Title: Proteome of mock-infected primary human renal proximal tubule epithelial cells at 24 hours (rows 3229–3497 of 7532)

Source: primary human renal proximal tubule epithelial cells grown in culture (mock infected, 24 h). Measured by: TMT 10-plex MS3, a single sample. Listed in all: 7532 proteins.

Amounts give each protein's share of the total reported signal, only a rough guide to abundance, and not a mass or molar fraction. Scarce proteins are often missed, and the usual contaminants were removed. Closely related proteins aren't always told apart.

Rank	Gene	Accession	Name	Abundance (ppm)
3229	SHPK	Q9UHJ6	Sedoheptulokinase	81
3230	FBXO22	Q8NEZ5	F-box only protein 22	81
3231	SPTY2D1	Q68D10	Protein SPT2 homolog	81
3232	IREB2	P48200	Iron-responsive element-binding protein 2	81
3233	CNNM4	Q6P4Q7	Metal transporter CNNM4	81
3234	SLC4A2	P04920	Anion exchange protein 2	81
3235	MMUT	P22033	Methylmalonyl-CoA mutase, mitochondrial	81
3236	OXR1	Q8N573	Oxidation resistance protein 1	81
3237	ARHGEF11	O15085	Rho guanine nucleotide exchange factor 11	81
3238	NMNAT1	Q9HAN9	Nicotinamide/nicotinic acid mononucleotide adenylyltransferase 1	81
3239	LANCL2	Q9NS86	LanC-like protein 2	80
3240	SPG7	Q9UQ90	Mitochondrial inner membrane m-AAA protease component paraplegin	80
3241	HELZ	P42694	Probable helicase with zinc finger domain	80
3242	PROSER2	Q86WR7	Proline and serine-rich protein 2	80
3243	WDR55	Q9H6Y2	WD repeat-containing protein 55	80
3244	COMMD2	Q86X83	COMM domain-containing protein 2	80
3245	CEP350	Q5VT06	Centrosome-associated protein 350	80
3246	SHANK2	A6NHU9	SH3 and multiple ankyrin repeat domains protein 2	80
3247	MINDY3	Q9H8M7	Ubiquitin carboxyl-terminal hydrolase MINDY-3	80
3248	DCUN1D1	Q96GG9	DCN1-like protein 1	80
3249	ADA	P00813	Adenosine deaminase	80
3250	WASF2	Q9Y6W5	Actin-binding protein WASF2	80
3251	YARS2	Q9Y2Z4	Tyrosine--tRNA ligase, mitochondrial	80
3252	MTMR6	Q9Y217	Phosphatidylinositol-3,5-bisphosphate 3-phosphatase MTMR6	80
3253	GIT2	Q14161	ARF GTPase-activating protein GIT2	80
3254	GSDMD	G3V1A6	Gasdermin-D	80
3255	ARL3	P36405	ADP-ribosylation factor-like protein 3	80
3256	MALT1	Q9UDY8	Mucosa-associated lymphoid tissue lymphoma translocation protein 1	80
3257	MED24	F5GY88	Mediator of RNA polymerase II transcription subunit 24	80
3258	S100A13	Q99584	Protein S100-A13	80
3259	H2AZ1	P0C0S5	Histone H2A.Z	80
3260	EPB41L1	Q9H4G0	Band 4.1-like protein 1	80
3261	ANKZF1	Q9H8Y5	tRNA endonuclease ANKZF1	80
3262	MAPK7	Q13164	Mitogen-activated protein kinase 7	80
3263	DYNLL2	Q96FJ2	Dynein light chain 2, cytoplasmic	80
3264	ZC2HC1A	Q96GY0	Zinc finger C2HC domain-containing protein 1A	80
3265	TUBA4A	P68366	Tubulin alpha-4A chain	80
3266	TTC17	Q96AE7	Tetratricopeptide repeat protein 17	80
3267	APMAP	Q9HDC9	Adipocyte plasma membrane-associated protein	80
3268	WDR19	Q8NEZ3	WD repeat-containing protein 19	80
3269	DCP1B	Q8IZD4	mRNA-decapping enzyme 1B	80
3270	EXOSC7	Q15024	Exosome complex component RRP42	80
3271	IVNS1ABP	Q9Y6Y0	Influenza virus NS1A-binding protein	80
3272	ATOX1	E5RIM7	Copper transport protein ATOX1	80
3273	IRS1	P35568	Insulin receptor substrate 1	80
3274	CEP128	Q6ZU80	Centrosomal protein of 128 kDa	80
3275	TIMM8A	O60220	Mitochondrial import inner membrane translocase subunit Tim8 A	80
3276	LARP4	Q71RC2	La-related protein 4	80
3277	APPL2	Q8NEU8	DCC-interacting protein 13-beta	79
3278	RCHY1	Q96PM5	RING finger and CHY zinc finger domain-containing protein 1	79
3279	PHAX	Q9H814	Phosphorylated adapter RNA export protein	79
3280	ANKRD27	Q96NW4	Ankyrin repeat domain-containing protein 27	79
3281	RBM22	Q9NW64	Pre-mRNA-splicing factor RBM22	79
3282	B3GAT3	O94766	Galactosylgalactosylxylosylprotein 3-beta-glucuronosyltransferase 3	79
3283	RAB27A	P51159	Ras-related protein Rab-27A	79
3284	BPHL	Q86WA6	Serine hydrolase BPHL	79
3285	PPP4R3B	Q5MIZ7	Serine/threonine-protein phosphatase 4 regulatory subunit 3B	79
3286	ASAP2	O43150	Arf-GAP with SH3 domain, ANK repeat and PH domain-containing protein 2	79
3287	GAR1	Q9NY12	H/ACA ribonucleoprotein complex subunit 1	79
3288	RABGAP1L	Q5R372	Rab GTPase-activating protein 1-like	79
3289	P3H1	Q32P28	Prolyl 3-hydroxylase 1	79
3290	CHMP1B	Q7LBR1	Charged multivesicular body protein 1b	79
3291	MAP2	P11137	Microtubule-associated protein 2	79
3292	TENT4B	Q8NDF8	Terminal nucleotidyltransferase 4B	79
3293	ANKS1A	Q92625	Ankyrin repeat and SAM domain-containing protein 1A	79
3294	PSMF1	Q92530	Proteasome inhibitor PI31 subunit	79
3295	SLC3A1	Q07837	Amino acid transporter heavy chain SLC3A1	79
3296	GPC4	O75487	Glypican-4	79
3297	METTL1	Q9UBP6	tRNA (guanine-N(7)-)-methyltransferase	79
3298	LRCH1	Q9Y2L9	Leucine-rich repeat and calponin homology domain-containing protein 1	79
3299	ALG2	Q9H553	Alpha-1,3/1,6-mannosyltransferase ALG2	78
3300	YTHDF2	Q9Y5A9	YTH domain-containing family protein 2	78
3301	RUFY3	Q7L099	Protein RUFY3	78
3302	PHPT1	Q9NRX4	14 kDa phosphohistidine phosphatase	78
3303	HIRA	P54198	Protein HIRA	78
3304	MFN1	Q8IWA4	Mitofusin-1	78
3305	PTK7	Q13308	Inactive tyrosine-protein kinase 7	78
3306	MGLL	Q99685	Monoglyceride lipase	78
3307	RSBN1	Q5VWQ0	Lysine-specific demethylase 9	78
3308	AXL	P30530	Tyrosine-protein kinase receptor UFO	78
3309	SSH1	Q8WYL5	Protein phosphatase Slingshot homolog 1	78
3310	MTPAP	Q9NVV4	Poly(A) RNA polymerase, mitochondrial	78
3311	EML3	B7WPE2	Echinoderm microtubule-associated protein-like 3	78
3312	MTMR12	Q9C0I1	Myotubularin-related protein 12	78
3313	VPS37B	Q9H9H4	Vacuolar protein sorting-associated protein 37B	78
3314	FERMT1	Q9BQL6	Fermitin family homolog 1	78
3315	SCAF8	Q9UPN6	SR-related and CTD-associated factor 8	78
3316	CFAP36	Q96G28	Cilia- and flagella-associated protein 36	78
3317	CNOT3	O75175	CCR4-NOT transcription complex subunit 3	78
3318	PIK3R1	P27986	Phosphatidylinositol 3-kinase regulatory subunit alpha	78
3319	VAMP8	Q9BV40	Vesicle-associated membrane protein 8	78
3320	TRIP13	Q15645	Pachytene checkpoint protein 2 homolog	78
3321	PLXNB1	O43157	Plexin-B1	78
3322	ZNF281	Q9Y2X9	Zinc finger protein 281	78
3323	VPS4A	Q9UN37	Vacuolar protein sorting-associated protein 4A	78
3324	CCDC9	Q9Y3X0	Coiled-coil domain-containing protein 9	77
3325	SAAL1	Q96ER3	Protein SAAL1	77
3326	ADGRL2	O95490	Adhesion G protein-coupled receptor L2	77
3327	KDM1B	Q8NB78	Lysine-specific histone demethylase 2	77
3328	ZDHHC13	Q8IUH4	Palmitoyltransferase ZDHHC13	77
3329	CDK5RAP2	Q96SN8	CDK5 regulatory subunit-associated protein 2	77
3330	CCNT1	O60563	Cyclin-T1	77
3331	UBR7	Q8N806	Putative E3 ubiquitin-protein ligase UBR7	77
3332	SSR1	P43307	Translocon-associated protein subunit alpha	77
3333	INTS13	Q9NVM9	Integrator complex subunit 13	77
3334	FNBP4	Q8N3X1	Formin-binding protein 4	77
3335	DDX55	Q8NHQ9	ATP-dependent RNA helicase DDX55	77
3336	TBCC	Q15814	Tubulin-specific chaperone C	77
3337	DCAF1	Q9Y4B6	DDB1- and CUL4-associated factor 1	77
3338	SCPEP1	Q9HB40	Retinoid-inducible serine carboxypeptidase	77
3339	APC	P25054	Adenomatous polyposis coli protein	77
3340	FABP3	P05413	Fatty acid-binding protein, heart	77
3341	SULF2	Q8IWU5	Extracellular sulfatase Sulf-2	77
3342	MYG1	Q9HB07	MYG1 exonuclease	77
3343	UCKL1	Q9NWZ5	Uridine-cytidine kinase-like 1	77
3344	ARRB2	P32121	Beta-arrestin-2	77
3345	HDAC7	J3KPH8	Histone deacetylase 7	77
3346	NELFB	Q8WX92	Negative elongation factor B	77
3347	ALDOC	P09972	Fructose-bisphosphate aldolase C	77
3348	TIMM10	P62072	Mitochondrial import inner membrane translocase subunit Tim10	77
3349	CCNK	O75909	Cyclin-K	77
3350	SMG8	Q8ND04	Nonsense-mediated mRNA decay factor SMG8	77
3351	DGKH	Q86XP1	Diacylglycerol kinase eta	77
3352	AGFG1	P52594	Arf-GAP domain and FG repeat-containing protein 1	77
3353	WDR37	Q9Y2I8	WD repeat-containing protein 37	77
3354	RAB21	Q9UL25	Ras-related protein Rab-21	77
3355	RAB22A	Q9UL26	Ras-related protein Rab-22A	77
3356	ABHD11	Q8NFV4	sn-1-specific diacylglycerol lipase ABHD11	77
3357	MRPL49	Q13405	Large ribosomal subunit protein mL49	77
3358	ZFAND3	Q9H8U3	AN1-type zinc finger protein 3	77
3359	RAB31	Q13636	Ras-related protein Rab-31	77
3360	CETN2	P41208	Centrin-2	77
3361	MCCC1	Q96RQ3	Methylcrotonoyl-CoA carboxylase subunit alpha, mitochondrial	77
3362	RRP15	Q9Y3B9	RRP15-like protein	77
3363	SMARCAD1	Q9H4L7	SWI/SNF-related matrix-associated actin-dependent regulator of chromatin subfamily A containing DEAD/H box 1	77
3364	C6orf132	Q5T0Z8	Uncharacterized protein C6orf132	77
3365	NBEAL2	Q6ZNJ1	Neurobeachin-like protein 2	77
3366	ZNF512B	Q96KM6	Zinc finger protein 512B	77
3367	PRPH	P41219	Peripherin	77
3368	PHACTR4	Q8IZ21	Phosphatase and actin regulator 4	76
3369	RARS2	Q5T160	Probable arginine--tRNA ligase, mitochondrial	76
3370	LLGL1	Q15334	Lethal(2) giant larvae protein homolog 1	76
3371	UFSP2	Q9NUQ7	Ufm1-specific protease 2	76
3372	BCL7A	Q4VC05	B-cell CLL/lymphoma 7 protein family member A	76
3373	NLE1	Q9NVX2	Notchless protein homolog 1	76
3374	HDDC3	Q8N4P3	Guanosine-3',5'-bis(diphosphate) 3'-pyrophosphohydrolase MESH1	76
3375	RBMS3	Q6XE24	RNA-binding motif, single-stranded-interacting protein 3	76
3376	MBIP	Q9NS73	MAP3K12-binding inhibitory protein 1	76
3377	INTS8	Q75QN2	Integrator complex subunit 8	76
3378	SDF2	Q99470	Stromal cell-derived factor 2	76
3379	NFKBIE	O00221	NF-kappa-B inhibitor epsilon	76
3380	PSMD10	O75832	26S proteasome non-ATPase regulatory subunit 10	76
3381	CTSA	P10619	Lysosomal protective protein	76
3382	MRRF	Q96E11	Ribosome-recycling factor, mitochondrial	76
3383	GATAD2B	Q8WXI9	Transcriptional repressor p66-beta	76
3384	PRKACA	P17612	cAMP-dependent protein kinase catalytic subunit alpha	76
3385	NFX1	Q12986	Transcriptional repressor NF-X1	76
3386	PSMB3	P49720	Proteasome subunit beta type-3	76
3387	AGO2	Q9UKV8	Protein argonaute-2	76
3388	FAM111B	Q6SJ93	Serine protease FAM111B	76
3389	FHL1	Q13642	Four and a half LIM domains protein 1	76
3390	URGCP	Q8TCY9	Up-regulator of cell proliferation	76
3391	FOCAD	Q5VW36	Focadhesin	76
3392	ARHGAP26	Q9UNA1	Rho GTPase-activating protein 26	76
3393	UAP1L1	Q3KQV9	UDP-N-acetylhexosamine pyrophosphorylase-like protein 1	76
3394	PYCR1	P32322	Pyrroline-5-carboxylate reductase 1, mitochondrial	76
3395	ABLIM3	O94929	Actin-binding LIM protein 3	76
3396	ENOPH1	Q9UHY7	Enolase-phosphatase E1	76
3397	KSR1	Q8IVT5	Kinase suppressor of Ras 1	76
3398	PUS7L	Q9H0K6	Pseudouridylate synthase PUS7L	76
3399	FXR2	P51116	RNA-binding protein FXR2	76
3400	OGFOD1	Q8N543	Prolyl 3-hydroxylase OGFOD1	76
3401	NT5C	Q8TCD5	5'(3')-deoxyribonucleotidase, cytosolic type	76
3402	COA7	Q96BR5	Cytochrome c oxidase assembly factor 7	76
3403	CTBP2	P56545	C-terminal-binding protein 2	76
3404	AKT1	P31749	RAC-alpha serine/threonine-protein kinase	76
3405	RBCK1	Q9BYM8	RanBP-type and C3HC4-type zinc finger-containing protein 1	76
3406	NUCKS1	Q9H1E3	Nuclear ubiquitous casein and cyclin-dependent kinase substrate 1	76
3407	IL6ST	P40189	Interleukin-6 receptor subunit beta	76
3408	ACTR10	Q9NZ32	Actin-related protein 10	76
3409	RBMS2	Q15434	RNA-binding motif, single-stranded-interacting protein 2	76
3410	URI1	O94763	Unconventional prefoldin RPB5 interactor 1	76
3411	PRCC	Q92733	Proline-rich protein PRCC	75
3412	MRPS15	P82914	Small ribosomal subunit protein uS15m	75
3413	DUSP3	P51452	Dual specificity protein phosphatase 3	75
3414	KCTD5	Q9NXV2	BTB/POZ domain-containing protein KCTD5	75
3415	TACC3	Q9Y6A5	Transforming acidic coiled-coil-containing protein 3	75
3416	KDM5C	P41229	Lysine-specific demethylase 5C	75
3417	SECISBP2L	Q93073	Selenocysteine insertion sequence-binding protein 2-like	75
3418	TADA3	O75528	Transcriptional adapter 3	75
3419	RBBP8	I6L8A6	DNA endonuclease RBBP8	75
3420	ZBTB11	O95625	Zinc finger and BTB domain-containing protein 11	75
3421	ARMC6	Q6NXE6	Armadillo repeat-containing protein 6	75
3422	SNX21	Q969T3	Sorting nexin-21	75
3423	CDK2	G3V5T9	Cyclin-dependent kinase 2	75
3424	URB1	O60287	Nucleolar pre-ribosomal-associated protein 1	75
3425	LAS1L	Q9Y4W2	Ribosomal biogenesis protein LAS1L	75
3426	PPM1F	P49593	Protein phosphatase 1F	75
3427	MRPL27	Q9P0M9	Large ribosomal subunit protein bL27m	75
3428	COL18A1	P39060	Collagen alpha-1(XVIII) chain	75
3429	NDUFS7	O75251	NADH dehydrogenase [ubiquinone] iron-sulfur protein 7, mitochondrial	75
3430	AARS2	Q5JTZ9	Alanine--tRNA ligase, mitochondrial	75
3431	URB2	Q14146	Unhealthy ribosome biogenesis protein 2 homolog	75
3432	SYNJ2	O15056	Synaptojanin-2	75
3433	HEATR6	Q6AI08	HEAT repeat-containing protein 6	75
3434	CNOT4	O95628	CCR4-NOT transcription complex subunit 4	75
3435	GPATCH4	Q5T3I0	G patch domain-containing protein 4	75
3436	TECR	B3KSQ1	Very-long-chain enoyl-CoA reductase	75
3437	PDCL	Q13371	Phosducin-like protein	75
3438	TRAFD1	O14545	TRAF-type zinc finger domain-containing protein 1	75
3439	HAUS1	Q96CS2	HAUS augmin-like complex subunit 1	75
3440	NUTF2	P61970	Nuclear transport factor 2	75
3441	ATP1B3	P54709	Sodium/potassium-transporting ATPase subunit beta-3	75
3442	NUB1	H3BM74	NEDD8 ultimate buster 1	74
3443	PTPN2	P17706	Tyrosine-protein phosphatase non-receptor type 2	74
3444	VARS2	Q5ST30	Valine--tRNA ligase, mitochondrial	74
3445	PPP3CA	Q08209	Protein phosphatase 3 catalytic subunit alpha	74
3446	MRPL13	Q9BYD1	Large ribosomal subunit protein uL13m	74
3447	MIX23	Q4VC31	Protein MIX23	74
3448	EML2	O95834	Echinoderm microtubule-associated protein-like 2	74
3449	DTNBP1	Q96EV8	Dysbindin	74
3450	NDUFAF2	Q8N183	NADH dehydrogenase [ubiquinone] 1 alpha subcomplex assembly factor 2	74
3451	CHAF1B	Q13112	Chromatin assembly factor 1 subunit B	74
3452	ARPC4	P59998	Actin-related protein 2/3 complex subunit 4	74
3453	GULP1	Q9UBP9	PTB domain-containing engulfment adapter protein 1	74
3454	GSTCD	Q8NEC7	Glutathione S-transferase C-terminal domain-containing protein	74
3455	CSNK1A1	P48729	Casein kinase I isoform alpha	74
3456	DAP3	P51398	Small ribosomal subunit protein mS29	74
3457	ZNF451	Q9Y4E5	E3 SUMO-protein ligase ZNF451	74
3458	RHOT2	Q8IXI1	Mitochondrial Rho GTPase 2	74
3459	RPL36	Q9Y3U8	Large ribosomal subunit protein eL36	74
3460	ITFG1	Q8TB96	T-cell immunomodulatory protein	74
3461	LAMTOR1	Q6IAA8	Ragulator complex protein LAMTOR1	74
3462	MAP3K20	Q9NYL2	Mitogen-activated protein kinase kinase kinase 20	74
3463	TRAPPC6B	Q86SZ2	Trafficking protein particle complex subunit 6B	74
3464	RPRD1A	Q96P16	Regulation of nuclear pre-mRNA domain-containing protein 1A	74
3465	TBC1D4	O60343	TBC1 domain family member 4	74
3466	PSMB10	P40306	Proteasome subunit beta type-10	74
3467	ARHGAP27	Q6ZUM4	Rho GTPase-activating protein 27	74
3468	SCO2	O43819	Protein SCO2 homolog, mitochondrial	74
3469	PPP2R5E	Q16537	Serine/threonine-protein phosphatase 2A 56 kDa regulatory subunit epsilon isoform	74
3470	RPAP1	Q9BWH6	RNA polymerase II-associated protein 1	74
3471	PRKCI	P41743	Protein kinase C iota type	74
3472	SBF2	Q86WG5	Myotubularin-related protein 13	74
3473	JPT1	Q9UK76	Jupiter microtubule associated homolog 1	74
3474	CLU	P10909	Clusterin	74
3475	NCBP1	Q09161	Nuclear cap-binding protein subunit 1	74
3476	SP3	Q02447	Transcription factor Sp3	74
3477	TIGAR	Q9NQ88	Fructose-2,6-bisphosphatase TIGAR	73
3478	RABGEF1	Q9UJ41	Rab5 GDP/GTP exchange factor	73
3479	CENPE	Q02224	Centromere-associated protein E	73
3480	FBXL6	Q8N531	F-box/LRR-repeat protein 6	73
3481	ZNF609	O15014	Zinc finger protein 609	73
3482	CLP1	E9PL17	Polyribonucleotide 5'-hydroxyl-kinase Clp1	73
3483	FDXR	P22570	NADPH:adrenodoxin oxidoreductase, mitochondrial	73
3484	TRIT1	Q9H3H1	tRNA dimethylallyltransferase	73
3485	SASH1	O94885	SAM and SH3 domain-containing protein 1	73
3486	PRIM2	P49643	DNA primase large subunit	73
3487	TAX1BP3	O14907	Tax1-binding protein 3	73
3488	INCENP	Q9NQS7	Inner centromere protein	73
3489	USP16	Q9Y5T5	Ubiquitin carboxyl-terminal hydrolase 16	73
3490	MSI2	Q96DH6	RNA-binding protein Musashi homolog 2	73
3491	UBFD1	O14562	Ubiquitin domain-containing protein UBFD1	73
3492	EIF2B5	Q13144	Translation initiation factor eIF2B subunit epsilon	73
3493	RNF31	Q96EP0	E3 ubiquitin-protein ligase RNF31	73
3494	SDSL	Q96GA7	Serine dehydratase-like	73
3495	AP4B1	Q9Y6B7	AP-4 complex subunit beta-1	73
3496	MRPL3	E7ETU7	39S ribosomal protein L3, mitochondrial	73
3497	NDUFB9	Q9Y6M9	NADH dehydrogenase [ubiquinone] 1 beta subcomplex subunit 9	73